Canis lupus J9PAU6 (Uncharacterized protein)

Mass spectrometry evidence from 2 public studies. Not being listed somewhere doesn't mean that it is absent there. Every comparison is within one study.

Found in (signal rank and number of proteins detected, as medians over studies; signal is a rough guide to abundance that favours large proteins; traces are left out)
  MDCK cells (Canis lupus familiaris with Influenza A virus) [no. 660 of 1300 (1 study)]
  SI-6 cells (Canis lupus familiaris with Influenza A virus) [no. 670 of 1300 (1 study)]

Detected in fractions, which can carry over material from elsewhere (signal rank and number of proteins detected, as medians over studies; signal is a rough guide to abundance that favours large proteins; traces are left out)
  jejunum, mucus [no. 520 of 3500 (1 study)]
  duodenum, mucus [no. 580 of 3300 (1 study)]
  ileum, mucus [no. 650 of 3100 (1 study)]
  distal colon, mucus [no. 720 of 3600 (1 study)]